Title: Mus musculus Myo3b – Myosin-IIIb

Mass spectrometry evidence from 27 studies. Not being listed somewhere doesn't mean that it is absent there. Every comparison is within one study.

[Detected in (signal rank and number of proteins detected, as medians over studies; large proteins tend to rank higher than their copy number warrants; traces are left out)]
• cortical GFP-negative cells | #690 of 3200 (1 study)
• sperm | #1400 of 4200 (1 study)
• glomeruli | #3200 of 9700 (1 study)
• gonadal white adipocytes | #3100 of 7600 (1 study)
• liver | #2900 of 6800 (10 studies, middle half 2500 to 3500)
• brain | #3600 of 7500 (3 studies, 3500 to 4400)
• primary neurons | #4100 of 9200 (1 study)
• brown adipose tissue | #3100 of 4600 (3 studies, 3000 to 3900)
• embryonic stem cells | #3600 of 5900 (2 studies, 2700 to 4500)
• kidney | #4100 of 7400 (3 studies, 2300 to 4300)
• epididymal white adipose tissue | #4000 of 6700 (2 studies, 3900 to 4000)
• embryonic fibroblasts | #4200 of 6400 (2 studies, 4000 to 4400)
• testis | #4800 of 7200 (1 study)
• hippocampal neurons | #5100 of 8000 (1 study)
• intestine | #5200 of 8000 (1 study)
• B16-F10 cells | #5100 of 7400 (1 study)
• MIN6 cells | #5600 of 8300 (1 study)

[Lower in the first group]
• 4 weeks vs 1 week of age, in brain of C57BL/6J mice: 2.2-fold (n=9)
• medium from Atg7 knockout adipocytes vs medium from wild type adipocytes, both on high-fat diet, in medium conditioned for 24 h by gonadal white adipose tissue adipocytes from high-fat-diet-fed mice: 1.7-fold (n=4)
• 4 weeks vs 1 week of age, in kidney of C57BL/6J mice: 2.5-fold (n=10)

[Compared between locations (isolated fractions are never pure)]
• brain capillary fraction vs whole brain lysate, in Mus musculus: 10-fold higher (n=4)